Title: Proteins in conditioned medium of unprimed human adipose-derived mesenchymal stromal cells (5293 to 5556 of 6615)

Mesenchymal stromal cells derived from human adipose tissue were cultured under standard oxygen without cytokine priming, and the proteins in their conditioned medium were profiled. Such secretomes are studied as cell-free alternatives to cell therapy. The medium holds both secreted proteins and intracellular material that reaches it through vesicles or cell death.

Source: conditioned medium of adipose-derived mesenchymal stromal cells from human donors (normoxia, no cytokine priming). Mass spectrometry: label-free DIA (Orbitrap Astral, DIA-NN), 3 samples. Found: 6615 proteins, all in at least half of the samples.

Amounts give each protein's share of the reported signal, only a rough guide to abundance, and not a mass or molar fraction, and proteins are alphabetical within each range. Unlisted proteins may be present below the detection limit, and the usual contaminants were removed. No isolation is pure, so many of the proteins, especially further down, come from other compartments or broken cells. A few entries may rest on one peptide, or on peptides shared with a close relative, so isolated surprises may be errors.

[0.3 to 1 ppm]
{"symbol": "A8MTW9", "protein": "Putative uncharacterized protein ENSP00000380674", "known location": "secreted"}
{"symbol": "AAGAB", "protein": "Alpha- and gamma-adaptin-binding protein p34", "known location": "cytoplasm and cytosol"}
{"symbol": "ABCB10", "protein": "ATP-binding cassette sub-family B member 10, mitochondrial", "known location": "mitochondrion"}
{"symbol": "ACP6", "protein": "Lysophosphatidic acid phosphatase type 6", "known location": "mitochondrion"}
{"symbol": "ADAMTS14", "protein": "A disintegrin and metalloproteinase with thrombospondin motifs 14", "known location": "secreted and extracellular space"}
{"symbol": "ADAMTS15", "protein": "A disintegrin and metalloproteinase with thrombospondin motifs 15", "known location": "secreted and extracellular space"}
{"symbol": "ADAMTS6", "protein": "A disintegrin and metalloproteinase with thrombospondin motifs 6", "known location": "secreted and extracellular space"}
{"symbol": "AGPAT1", "protein": "1-acyl-sn-glycerol-3-phosphate acyltransferase alpha", "known location": "endoplasmic reticulum"}
{"symbol": "AGPAT5", "protein": "1-acyl-sn-glycerol-3-phosphate acyltransferase epsilon", "known location": "endoplasmic reticulum and nucleus"}
{"symbol": "AHCYL2", "protein": "Adenosylhomocysteinase 3", "known location": "cytoplasm and microsome"}
{"symbol": "ANAPC2", "protein": "Anaphase-promoting complex subunit 2", "known location": ""}
{"symbol": "APCDD1L", "protein": "Protein APCDD1-like", "known location": "membrane"}
{"symbol": "APOBEC3G", "protein": "DNA dC->dU-editing enzyme APOBEC-3G", "known location": "cytoplasm and nucleus"}
{"symbol": "ARHGAP10", "protein": "Rho GTPase-activating protein 10", "known location": "cytoplasm and perinuclear region"}
{"symbol": "ARL6IP4", "protein": "ADP-ribosylation factor-like protein 6-interacting protein 4", "known location": "nucleus and nucleolus"}
{"symbol": "ARL8A", "protein": "ADP-ribosylation factor-like protein 8A", "known location": "late endosome membrane and lysosome"}
{"symbol": "ASAP1", "protein": "Arf-GAP with SH3 domain, ANK repeat and PH domain-containing protein 1", "known location": "cytoplasm and membrane"}
{"symbol": "ATG4C", "protein": "Cysteine protease ATG4C", "known location": "cytoplasm"}
{"symbol": "BAD", "protein": "Bcl2-associated agonist of cell death", "known location": "mitochondrion and cytoplasm"}
{"symbol": "BIN3", "protein": "Bridging integrator 3", "known location": "cytoplasm and cytoskeleton"}
{"symbol": "BORCS7", "protein": "BLOC-1-related complex subunit 7", "known location": "lysosome"}
{"symbol": "BRAP", "protein": "BRCA1-associated protein", "known location": "cytoplasm"}
{"symbol": "C14orf119", "protein": "Uncharacterized protein C14orf119", "known location": "mitochondrion"}
{"symbol": "C2CD5", "protein": "C2 domain-containing protein 5", "known location": "cytoplasmic vesicle membrane and cytoplasm"}
{"symbol": "CAMKK2", "protein": "Calcium/calmodulin-dependent protein kinase kinase 2", "known location": "nucleus and cytoplasm"}
{"symbol": "CCDC134", "protein": "Coiled-coil domain-containing protein 134", "known location": "endoplasmic reticulum and secreted"}
{"symbol": "CCDC90B", "protein": "Coiled-coil domain-containing protein 90B, mitochondrial", "known location": "mitochondrion"}
{"symbol": "CCDC91", "protein": "Coiled-coil domain-containing protein 91", "known location": "membrane and Golgi"}
{"symbol": "CD14", "protein": "Monocyte differentiation antigen CD14", "known location": "cell membrane and secreted"}
{"symbol": "CDK17", "protein": "Cyclin-dependent kinase 17", "known location": ""}
{"symbol": "CDK2", "protein": "Cyclin-dependent kinase 2", "known location": "cytoplasm and cytoskeleton"}
{"symbol": "CDK7", "protein": "Cyclin-dependent kinase 7", "known location": "nucleus and cytoplasm"}
{"symbol": "CHST7", "protein": "Carbohydrate sulfotransferase 7", "known location": "Golgi"}
{"symbol": "COA7", "protein": "Cytochrome c oxidase assembly factor 7", "known location": "mitochondrion"}
{"symbol": "CPEB4", "protein": "Cytoplasmic polyadenylation element-binding protein 4", "known location": "cytoplasm and cell projection"}
{"symbol": "CTU2", "protein": "Cytoplasmic tRNA 2-thiolation protein 2", "known location": "cytoplasm"}
{"symbol": "CYSTM1", "protein": "Cysteine-rich and transmembrane domain-containing protein 1", "known location": "membrane"}
{"symbol": "DBR1", "protein": "Lariat debranching enzyme", "known location": "nucleus"}
{"symbol": "DCAF5", "protein": "DDB1- and CUL4-associated factor 5", "known location": ""}
{"symbol": "DCUN1D5", "protein": "DCN1-like protein 5", "known location": "nucleus and cytoplasm"}
{"symbol": "DDX19B", "protein": "ATP-dependent RNA helicase DDX19B", "known location": "cytoplasm and nucleus"}
{"symbol": "DESI1", "protein": "Desumoylating isopeptidase 1", "known location": "cytoplasm and nucleus"}
{"symbol": "DHODH", "protein": "Dihydroorotate dehydrogenase (quinone), mitochondrial", "known location": "mitochondrion"}
{"symbol": "DIDO1", "protein": "Death-inducer obliterator 1", "known location": "cytoplasm and nucleus"}
{"symbol": "DNAJC1", "protein": "DnaJ homolog subfamily C member 1", "known location": "endoplasmic reticulum and nucleus"}
{"symbol": "DOK1", "protein": "Docking protein 1", "known location": "cytoplasm and nucleus"}
{"symbol": "DPYSL4", "protein": "Dihydropyrimidinase-related protein 4", "known location": "cytoplasm"}
{"symbol": "DVL2", "protein": "Segment polarity protein dishevelled homolog DVL-2", "known location": "cell membrane and cytoplasm"}
{"symbol": "EFNA4", "protein": "Ephrin-A4", "known location": "cell membrane and secreted"}
{"symbol": "EHBP1", "protein": "EH domain-binding protein 1", "known location": "cytoplasm and membrane"}
{"symbol": "EMC6", "protein": "ER membrane protein complex subunit 6", "known location": "endoplasmic reticulum"}
{"symbol": "ERCC2", "protein": "General transcription and DNA repair factor IIH helicase subunit XPD", "known location": "nucleus and cytoplasm"}
{"symbol": "ERCC4", "protein": "DNA repair endonuclease XPF", "known location": "nucleus and chromosome"}
{"symbol": "ERMP1", "protein": "Endoplasmic reticulum metallopeptidase 1", "known location": "endoplasmic reticulum"}
{"symbol": "EXD2", "protein": "Exonuclease 3'-5' domain-containing protein 2", "known location": "mitochondrion and nucleus"}
{"symbol": "F8A1", "protein": "40-kDa huntingtin-associated protein", "known location": "cytoplasm and nucleus"}
{"symbol": "FAM107B", "protein": "Protein FAM107B", "known location": ""}
{"symbol": "FAM3A", "protein": "Protein FAM3A", "known location": "secreted"}
{"symbol": "FBXL8", "protein": "F-box/LRR-repeat protein 8", "known location": ""}
{"symbol": "FBXO30", "protein": "F-box only protein 30", "known location": ""}
{"symbol": "FERMT1", "protein": "Fermitin family homolog 1", "known location": "cytoplasm and cytoskeleton"}
{"symbol": "FLAD1", "protein": "FAD synthase", "known location": "mitochondrion and cytoplasm"}
{"symbol": "FLT4", "protein": "Vascular endothelial growth factor receptor 3", "known location": "cell membrane and cytoplasm"}
{"symbol": "FLYWCH2", "protein": "FLYWCH family member 2", "known location": ""}
{"symbol": "FTL", "protein": "Ferritin light chain", "known location": "cytoplasmic vesicle and autophagosome"}
{"symbol": "FTSJ1", "protein": "tRNA (cytidine(32)/guanosine(34)-2'-O)-methyltransferase", "known location": "cytoplasm and nucleus"}
{"symbol": "GABARAP", "protein": "Gamma-aminobutyric acid receptor-associated protein", "known location": "cytoplasmic vesicle and autophagosome membrane"}
{"symbol": "GABPB1", "protein": "GA-binding protein subunit beta-1", "known location": "nucleus"}
{"symbol": "GCA", "protein": "Grancalcin", "known location": "cytoplasm and cytoplasmic granule membrane"}
{"symbol": "GCAT", "protein": "2-amino-3-ketobutyrate coenzyme A ligase, mitochondrial", "known location": "mitochondrion and nucleus"}
{"symbol": "GDPD3", "protein": "Lysophospholipase D GDPD3", "known location": "membrane and cytoplasm"}
{"symbol": "GFER", "protein": "FAD-linked sulfhydryl oxidase ALR", "known location": "mitochondrion and cytoplasm"}
{"symbol": "GPAT3", "protein": "Glycerol-3-phosphate acyltransferase 3", "known location": "endoplasmic reticulum"}
{"symbol": "GTF2E1", "protein": "General transcription factor IIE subunit 1", "known location": "nucleus"}
{"symbol": "GTF2H1", "protein": "General transcription factor IIH subunit 1", "known location": "nucleus"}
{"symbol": "GTF3C1", "protein": "General transcription factor 3C polypeptide 1", "known location": "nucleus"}
{"symbol": "GTF3C2", "protein": "General transcription factor 3C polypeptide 2", "known location": "nucleus"}
{"symbol": "GTPBP10", "protein": "GTP-binding protein 10", "known location": "nucleus and nucleolus"}
{"symbol": "HELZ2", "protein": "3'-5' exoribonuclease HELZ2", "known location": "cytoplasm"}
{"symbol": "HEPH", "protein": "Hephaestin", "known location": "basolateral cell membrane"}
{"symbol": "HLA-E", "protein": "HLA class I histocompatibility antigen, alpha chain E", "known location": "cell membrane and Golgi"}
{"symbol": "HMSD", "protein": "Serpin-like protein HMSD", "known location": "secreted"}
{"symbol": "HPDL", "protein": "4-hydroxyphenylpyruvate dioxygenase-like protein", "known location": "mitochondrion"}
{"symbol": "IBTK", "protein": "Inhibitor of Bruton tyrosine kinase", "known location": "cytoplasm and membrane"}
{"symbol": "IDNK", "protein": "Probable gluconokinase", "known location": ""}
{"symbol": "IFT74", "protein": "Intraflagellar transport protein 74 homolog", "known location": "cell projection and cilium"}
{"symbol": "IFT81", "protein": "Intraflagellar transport protein 81 homolog", "known location": "cell projection and cilium"}
{"symbol": "IGDCC4", "protein": "Immunoglobulin superfamily DCC subclass member 4", "known location": "cell membrane"}
{"symbol": "IGFBPL1", "protein": "Insulin-like growth factor-binding protein-like 1", "known location": "secreted"}
{"symbol": "IL17RA", "protein": "Interleukin-17 receptor A", "known location": "cell membrane and secreted"}
{"symbol": "INPP5K", "protein": "Inositol polyphosphate 5-phosphatase K", "known location": "endoplasmic reticulum and cytoplasm"}
{"symbol": "INTS11", "protein": "Integrator complex subunit 11", "known location": "nucleus and cytoplasm"}
{"symbol": "INTS2", "protein": "Integrator complex subunit 2", "known location": "nucleus and cytoplasm"}
{"symbol": "IRF2BP2", "protein": "Interferon regulatory factor 2-binding protein 2", "known location": "cytoplasm and nucleus"}
{"symbol": "IRF9", "protein": "Interferon regulatory factor 9", "known location": "cytoplasm and nucleus"}
{"symbol": "ITSN2", "protein": "Intersectin-2", "known location": "cytoplasm"}
{"symbol": "JAM2", "protein": "Junctional adhesion molecule B", "known location": "cell membrane and cell junction"}
{"symbol": "JOSD2", "protein": "Josephin-2", "known location": "cytoplasm and cytosol"}
{"symbol": "KATNB1", "protein": "Katanin p80 WD40 repeat-containing subunit B1", "known location": "cytoplasm and cytoskeleton"}
{"symbol": "KIF7", "protein": "Kinesin-like protein KIF7", "known location": "cell projection and cilium"}
{"symbol": "KLC3", "protein": "Kinesin light chain 3", "known location": "cytoplasm and cytoskeleton"}
{"symbol": "KLHL22", "protein": "Kelch-like protein 22", "known location": "cytoplasm and cytosol"}
{"symbol": "KRTCAP2", "protein": "Dolichyl-diphosphooligosaccharide--protein glycosyltransferase subunit KCP2", "known location": "endoplasmic reticulum"}
{"symbol": "LACC1", "protein": "Purine nucleoside phosphorylase LACC1", "known location": "cytoplasm and nucleus"}
{"symbol": "LARP1B", "protein": "La-related protein 1B", "known location": ""}
{"symbol": "LCLAT1", "protein": "Lysocardiolipin acyltransferase 1", "known location": "endoplasmic reticulum"}
{"symbol": "LGALSL", "protein": "Galectin-related protein", "known location": ""}
{"symbol": "LIMS3/LIMS4", "protein": "LIM and senescent cell antigen-like-containing domain protein 3", "known location": "cytoplasm"}
{"symbol": "LRRC20", "protein": "Leucine-rich repeat-containing protein 20", "known location": ""}
{"symbol": "LSM14B", "protein": "Protein LSM14 homolog B", "known location": "cytoplasm and cytoplasmic ribonucleoprotein granule"}
{"symbol": "LTV1", "protein": "Protein LTV1 homolog", "known location": "cytoplasm"}
{"symbol": "LYAR", "protein": "Cell growth-regulating nucleolar protein", "known location": "nucleus and nucleolus"}
{"symbol": "LYST", "protein": "Lysosomal-trafficking regulator", "known location": "cytoplasm"}
{"symbol": "MALT1", "protein": "Mucosa-associated lymphoid tissue lymphoma translocation protein 1", "known location": "cytoplasm and perinuclear region"}
{"symbol": "MAN2A2", "protein": "Alpha-mannosidase 2x", "known location": "Golgi"}
{"symbol": "MAOA", "protein": "Amine oxidase [flavin-containing] A", "known location": "mitochondrion"}
{"symbol": "MAPK1IP1L", "protein": "MAPK-interacting and spindle-stabilizing protein-like", "known location": ""}
{"symbol": "MED14", "protein": "Mediator of RNA polymerase II transcription subunit 14", "known location": "nucleus"}
{"symbol": "MED20", "protein": "Mediator of RNA polymerase II transcription subunit 20", "known location": "nucleus"}
{"symbol": "MED29", "protein": "Mediator of RNA polymerase II transcription subunit 29", "known location": "nucleus"}
{"symbol": "METTL16", "protein": "RNA N(6)-adenosine-methyltransferase METTL16", "known location": "nucleus and cytoplasm"}
{"symbol": "MFSD1", "protein": "Lysosomal dipeptide transporter MFSD1", "known location": "lysosome"}
{"symbol": "MIGA2", "protein": "Mitoguardin 2", "known location": "mitochondrion"}
{"symbol": "MMAA", "protein": "Methylmalonic aciduria type A protein, mitochondrial", "known location": "mitochondrion and cytoplasm"}
{"symbol": "MOCS3", "protein": "Adenylyltransferase and sulfurtransferase MOCS3", "known location": "cytoplasm and cytosol"}
{"symbol": "MPV17", "protein": "Mitochondrial inner membrane protein Mpv17", "known location": "mitochondrion"}
{"symbol": "MRM3", "protein": "rRNA methyltransferase 3, mitochondrial", "known location": "mitochondrion"}
{"symbol": "MRPL14", "protein": "Large ribosomal subunit protein uL14m", "known location": "mitochondrion"}
{"symbol": "MRPL16", "protein": "Large ribosomal subunit protein uL16m", "known location": "mitochondrion"}
{"symbol": "MRPL35", "protein": "Large ribosomal subunit protein bL35m", "known location": "mitochondrion"}
{"symbol": "MRPL41", "protein": "Large ribosomal subunit protein mL41", "known location": "mitochondrion"}
{"symbol": "MRPL9", "protein": "Large ribosomal subunit protein bL9m", "known location": "mitochondrion"}
{"symbol": "MRPS21", "protein": "Small ribosomal subunit protein bS21m", "known location": "mitochondrion"}
{"symbol": "MTFP1", "protein": "Mitochondrial fission process protein 1", "known location": "mitochondrion"}
{"symbol": "MTM1", "protein": "Myotubularin", "known location": "cytoplasm and cell membrane"}
{"symbol": "MTURN", "protein": "Maturin", "known location": "cytoplasm"}
{"symbol": "MVK", "protein": "Mevalonate kinase", "known location": "cytoplasm and peroxisome"}
{"symbol": "NAAA", "protein": "N-acylethanolamine-hydrolyzing acid amidase", "known location": "lysosome and membrane"}
{"symbol": "NCKIPSD", "protein": "NCK-interacting protein with SH3 domain", "known location": "nucleus"}
{"symbol": "NELL2", "protein": "Protein kinase C-binding protein NELL2", "known location": "secreted"}
{"symbol": "NFIX", "protein": "Nuclear factor 1 X-type", "known location": "nucleus"}
{"symbol": "NFYB", "protein": "Nuclear transcription factor Y subunit beta", "known location": "nucleus"}
{"symbol": "NGLY1", "protein": "Peptide-N(4)-(N-acetyl-beta-glucosaminyl)asparagine amidase", "known location": "cytoplasm"}
{"symbol": "NOL10", "protein": "Nucleolar protein 10", "known location": "nucleus and nucleolus"}
{"symbol": "NOMO1", "protein": "BOS complex subunit NOMO1", "known location": "endoplasmic reticulum"}
{"symbol": "NOVA1", "protein": "RNA-binding protein Nova-1", "known location": "nucleus"}
{"symbol": "NT5C3A", "protein": "Cytosolic 5'-nucleotidase 3A", "known location": "cytoplasm and endoplasmic reticulum"}
{"symbol": "NT5DC3", "protein": "5'-nucleotidase domain-containing protein 3", "known location": ""}
{"symbol": "NUDT16L1", "protein": "Tudor-interacting repair regulator protein", "known location": "nucleus"}
{"symbol": "NXPE3", "protein": "NXPE family member 3", "known location": "secreted"}
{"symbol": "OARD1", "protein": "ADP-ribose glycohydrolase OARD1", "known location": "nucleus and nucleoplasm"}
{"symbol": "OIT3", "protein": "Oncoprotein-induced transcript 3 protein", "known location": "nucleus"}
{"symbol": "P2RX4", "protein": "P2X purinoceptor 4", "known location": "cell membrane and lysosome"}
{"symbol": "PARG", "protein": "Poly(ADP-ribose) glycohydrolase", "known location": "nucleus and cytoplasm"}
{"symbol": "PARP14", "protein": "Protein mono-ADP-ribosyltransferase PARP14", "known location": "nucleus and cytoplasm"}
{"symbol": "PAXX", "protein": "Protein PAXX", "known location": "nucleus and chromosome"}
{"symbol": "PCDHB14", "protein": "Protocadherin beta-14", "known location": "cell membrane"}
{"symbol": "PCDHGB4", "protein": "Protocadherin gamma-B4", "known location": "cell membrane"}
{"symbol": "PCDHGC5", "protein": "Protocadherin gamma-C5", "known location": "cell membrane"}
{"symbol": "PCM1", "protein": "Pericentriolar material 1 protein", "known location": "cytoplasm and cytoskeleton"}
{"symbol": "PDK1", "protein": "[Pyruvate dehydrogenase (acetyl-transferring)] kinase isozyme 1, mitochondrial", "known location": "mitochondrion"}
{"symbol": "PDRG1", "protein": "p53 and DNA damage-regulated protein 1", "known location": "cytoplasm"}
{"symbol": "PEAK1", "protein": "Inactive tyrosine-protein kinase PEAK1", "known location": "cytoplasm and cytoskeleton"}
{"symbol": "PEG10", "protein": "Retrotransposon-derived protein PEG10", "known location": "extracellular vesicle membrane and cytoplasm"}
{"symbol": "PFKFB3", "protein": "6-phosphofructo-2-kinase/fructose-2,6-bisphosphatase 3", "known location": ""}
{"symbol": "PHF6", "protein": "PHD finger protein 6", "known location": "nucleus and nucleolus"}
{"symbol": "PHIP", "protein": "PH-interacting protein", "known location": "nucleus"}
{"symbol": "PIP4P1", "protein": "Type 1 phosphatidylinositol 4,5-bisphosphate 4-phosphatase", "known location": "late endosome membrane and lysosome"}
{"symbol": "PKD2", "protein": "Polycystin-2", "known location": "cell projection and cilium membrane"}
{"symbol": "PLD1", "protein": "Phospholipase D1", "known location": "cytoplasm and perinuclear region"}
{"symbol": "POLR2J/POLR2J3", "protein": "DNA-directed RNA polymerase II subunit RPB11-a", "known location": "nucleus"}
{"symbol": "POMP", "protein": "Proteasome maturation protein", "known location": "cytoplasm and cytosol"}
{"symbol": "PPM1L", "protein": "Protein phosphatase 1L", "known location": "membrane"}
{"symbol": "PPP3CC", "protein": "Serine/threonine-protein phosphatase 2B catalytic subunit gamma isoform", "known location": "mitochondrion"}
{"symbol": "PRL", "protein": "Prolactin", "known location": "secreted"}
{"symbol": "PTPRN", "protein": "Receptor-type tyrosine-protein phosphatase-like N", "known location": "membrane and cytoplasmic vesicle"}
{"symbol": "RANGRF", "protein": "Ran guanine nucleotide release factor", "known location": "nucleus and cytoplasm"}
{"symbol": "RBBP6", "protein": "E3 ubiquitin-protein ligase RBBP6", "known location": "nucleus and nucleolus"}
{"symbol": "RBM27", "protein": "RNA-binding protein 27", "known location": "cytoplasm and nucleus"}
{"symbol": "RBM45", "protein": "RNA-binding protein 45", "known location": "cytoplasm and nucleus"}
{"symbol": "REEP3", "protein": "Receptor expression-enhancing protein 3", "known location": "endoplasmic reticulum"}
{"symbol": "RELT", "protein": "Tumor necrosis factor receptor superfamily member 19L", "known location": "cell membrane and cytoplasm"}
{"symbol": "RFC3", "protein": "Replication factor C subunit 3", "known location": "nucleus"}
{"symbol": "RFC5", "protein": "Replication factor C subunit 5", "known location": "nucleus"}
{"symbol": "RFX1", "protein": "MHC class II regulatory factor RFX1", "known location": "nucleus"}
{"symbol": "RGS20", "protein": "Regulator of G-protein signaling 20", "known location": "membrane and nucleus"}
{"symbol": "RIOK3", "protein": "Serine/threonine-protein kinase RIO3", "known location": "cytoplasm"}
{"symbol": "RMND5A", "protein": "E3 ubiquitin-protein transferase RMND5A", "known location": "nucleus and nucleoplasm"}
{"symbol": "RNASE7", "protein": "Ribonuclease 7", "known location": "secreted"}
{"symbol": "RNASEL", "protein": "2-5A-dependent ribonuclease", "known location": "cytoplasm and mitochondrion"}
{"symbol": "ROR2", "protein": "Tyrosine-protein kinase transmembrane receptor ROR2", "known location": "cell membrane"}
{"symbol": "RPS6KB1", "protein": "Ribosomal protein S6 kinase beta-1", "known location": "synapse and synaptosome"}
{"symbol": "RPUSD2", "protein": "Pseudouridylate synthase RPUSD2", "known location": ""}
{"symbol": "RSPRY1", "protein": "RING finger and SPRY domain-containing protein 1", "known location": "secreted"}
{"symbol": "S1PR2", "protein": "Sphingosine 1-phosphate receptor 2", "known location": "cell membrane"}
{"symbol": "SCARF2", "protein": "Scavenger receptor class F member 2", "known location": "membrane"}
{"symbol": "SCO2", "protein": "Protein SCO2 homolog, mitochondrial", "known location": "mitochondrion"}
{"symbol": "SELENON", "protein": "Selenoprotein N", "known location": "endoplasmic reticulum"}
{"symbol": "SGF29", "protein": "SAGA-associated factor 29", "known location": "nucleus"}
{"symbol": "SH2B1", "protein": "SH2B adapter protein 1", "known location": "cytoplasm and membrane"}
{"symbol": "SLC15A4", "protein": "Solute carrier family 15 member 4", "known location": "lysosome and endosome membrane"}
{"symbol": "SLC16A7", "protein": "Monocarboxylate transporter 2", "known location": "cell membrane and basolateral cell membrane"}
{"symbol": "SLC17A5", "protein": "Sialin", "known location": "basolateral cell membrane and cytoplasmic vesicle"}
{"symbol": "SLC25A17", "protein": "Peroxisomal membrane protein PMP34", "known location": "cytoplasm and peroxisome"}
{"symbol": "SLC9A6", "protein": "Sodium/hydrogen exchanger 6", "known location": "endosome membrane and recycling endosome membrane"}
{"symbol": "SMAD2", "protein": "Mothers against decapentaplegic homolog 2", "known location": "cytoplasm and nucleus"}
{"symbol": "SMAD5", "protein": "Mothers against decapentaplegic homolog 5", "known location": "cytoplasm and nucleus"}
{"symbol": "SMARCA2", "protein": "SWI/SNF-related matrix-associated actin-dependent regulator of chromatin subfamily A member 2", "known location": "nucleus"}
{"symbol": "SMARCD1", "protein": "SWI/SNF-related matrix-associated actin-dependent regulator of chromatin subfamily D member 1", "known location": "nucleus"}
{"symbol": "SMG1", "protein": "Serine/threonine-protein kinase SMG1", "known location": "nucleus and cytoplasm"}
{"symbol": "SMYD2", "protein": "N-lysine methyltransferase SMYD2", "known location": "cytoplasm and cytosol"}
{"symbol": "SNF8", "protein": "Vacuolar-sorting protein SNF8", "known location": "cytoplasm and endosome membrane"}
{"symbol": "SNRNP27", "protein": "U4/U6.U5 small nuclear ribonucleoprotein 27 kDa protein", "known location": "nucleus"}
{"symbol": "SNX15", "protein": "Sorting nexin-15", "known location": "cytoplasm and membrane"}
{"symbol": "SNX21", "protein": "Sorting nexin-21", "known location": "cytoplasmic vesicle membrane and early endosome membrane"}
{"symbol": "SPECC1", "protein": "Cytospin-B", "known location": "nucleus and membrane"}
{"symbol": "SPTLC2", "protein": "Serine palmitoyltransferase 2", "known location": "endoplasmic reticulum"}
{"symbol": "SRR", "protein": "Serine racemase", "known location": ""}
{"symbol": "SSBP3", "protein": "Single-stranded DNA-binding protein 3", "known location": "nucleus"}
{"symbol": "SSNA1", "protein": "Microtubule nucleation factor SSNA1", "known location": "nucleus and cytoplasm"}
{"symbol": "ST3GAL5", "protein": "Lactosylceramide alpha-2,3-sialyltransferase", "known location": "Golgi"}
{"symbol": "ST3GAL6", "protein": "Type 2 lactosamine alpha-2,3-sialyltransferase", "known location": "Golgi"}
{"symbol": "SUOX", "protein": "Sulfite oxidase, mitochondrial", "known location": "mitochondrion"}
{"symbol": "SUSD2", "protein": "Sushi domain-containing protein 2", "known location": "cell membrane"}
{"symbol": "SYNPO", "protein": "Synaptopodin", "known location": "cytoplasm and cytoskeleton"}
{"symbol": "TBC1D2B", "protein": "TBC1 domain family member 2B", "known location": "early endosome"}
{"symbol": "TEP1", "protein": "Telomerase protein component 1", "known location": "nucleus and chromosome"}
{"symbol": "THG1L", "protein": "Probable tRNA(His) guanylyltransferase", "known location": "cytoplasm and mitochondrion"}
{"symbol": "TIMM21", "protein": "Mitochondrial import inner membrane translocase subunit Tim21", "known location": "mitochondrion"}
{"symbol": "TJAP1", "protein": "Tight junction-associated protein 1", "known location": "Golgi and cell junction"}
{"symbol": "TLK2", "protein": "Serine/threonine-protein kinase tousled-like 2", "known location": "nucleus and nucleoplasm"}
{"symbol": "TMBIM1", "protein": "Protein lifeguard 3", "known location": "membrane and lysosome"}
{"symbol": "TMEM167B", "protein": "Protein kish-B", "known location": "Golgi"}
{"symbol": "TMEM59", "protein": "Transmembrane protein 59", "known location": "late endosome membrane and lysosome"}
{"symbol": "TNFSF12", "protein": "Tumor necrosis factor ligand superfamily member 12", "known location": "cell membrane and secreted"}
{"symbol": "TOX4", "protein": "TOX high mobility group box family member 4", "known location": "nucleus and chromosome"}
{"symbol": "TRIAP1", "protein": "TP53-regulated inhibitor of apoptosis 1", "known location": "mitochondrion"}
{"symbol": "TRRAP", "protein": "Transformation/transcription domain-associated protein", "known location": "nucleus"}
{"symbol": "TSC22D1", "protein": "TSC22 domain family protein 1", "known location": "cytoplasm and nucleus"}
{"symbol": "TSR1", "protein": "Pre-rRNA-processing protein TSR1 homolog", "known location": "nucleus and nucleolus"}
{"symbol": "TTC4", "protein": "Tetratricopeptide repeat protein 4", "known location": "nucleus and nucleoplasm"}
{"symbol": "TTC7B", "protein": "Tetratricopeptide repeat protein 7B", "known location": "cytoplasm and cytosol"}
{"symbol": "TUBAL3", "protein": "Tubulin alpha chain-like 3", "known location": "cytoplasm and cytoskeleton"}
{"symbol": "TWIST2/TWIST1", "protein": "Twist-related protein 2", "known location": "nucleus and cytoplasm"}
{"symbol": "TXNIP", "protein": "Thioredoxin-interacting protein", "known location": "cytoplasm and nucleus"}
{"symbol": "USP13", "protein": "Ubiquitin carboxyl-terminal hydrolase 13", "known location": "cytoplasm"}
{"symbol": "USP34", "protein": "Ubiquitin carboxyl-terminal hydrolase 34", "known location": ""}
{"symbol": "USP46", "protein": "Ubiquitin carboxyl-terminal hydrolase 46", "known location": "cytoplasm"}
{"symbol": "UTP14A", "protein": "U3 small nucleolar RNA-associated protein 14 homolog A", "known location": "nucleus and nucleolus"}
{"symbol": "VPS37B", "protein": "Vacuolar protein sorting-associated protein 37B", "known location": "late endosome membrane"}
{"symbol": "WDR59", "protein": "GATOR2 complex protein WDR59", "known location": "lysosome"}
{"symbol": "WDR74", "protein": "WD repeat-containing protein 74", "known location": "nucleus and nucleolus"}
{"symbol": "XAB2", "protein": "Pre-mRNA-splicing factor SYF1", "known location": "nucleus"}
{"symbol": "XPC", "protein": "DNA repair protein complementing XP-C cells", "known location": "nucleus and chromosome"}
{"symbol": "XYLB", "protein": "Xylulose kinase", "known location": ""}
{"symbol": "YIF1A", "protein": "Protein YIF1A", "known location": "endoplasmic reticulum and Golgi"}
{"symbol": "YTHDF1", "protein": "YTH domain-containing family protein 1", "known location": "cytoplasm and p-body"}
{"symbol": "ZBTB7A", "protein": "Zinc finger and BTB domain-containing protein 7A", "known location": "nucleus"}
{"symbol": "ZC3H18", "protein": "Zinc finger CCCH domain-containing protein 18", "known location": "nucleus"}
{"symbol": "ZFP36L1", "protein": "mRNA decay activator protein ZFP36L1", "known location": "nucleus and cytoplasm"}
{"symbol": "ZFTRAF1", "protein": "Zinc finger TRAF-type-containing protein 1", "known location": "cytoplasm and perinuclear region"}
{"symbol": "ZMIZ1", "protein": "Zinc finger MIZ domain-containing protein 1", "known location": "nucleus and nucleoplasm"}
{"symbol": "ZNF618", "protein": "Zinc finger protein 618", "known location": "nucleus and chromosome"}
{"symbol": "ZNF638", "protein": "Zinc finger protein 638", "known location": "nucleus"}